== Transcription elongation factor B polypeptide 1 (Tceb1), Mus musculus [A0A087WNT1] ==

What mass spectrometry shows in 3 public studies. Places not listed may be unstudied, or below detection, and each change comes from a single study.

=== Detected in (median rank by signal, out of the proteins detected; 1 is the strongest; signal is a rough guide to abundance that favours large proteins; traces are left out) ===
- NSC-34 cells [rank 1500 of 6300 (1 study)]
- N9 microglia [rank 2200 of 6300 (1 study)]
- cortical astrocytes [rank 2300 of 6500 (1 study)]
- MH22a cells [rank 4000 of 6300 (1 study)]

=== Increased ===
- Ndufs4 knockout vs non-targeting control, in allograft tumors of mouse melanoma cells grown in C57BL/6 mice: 1.5x (n=4)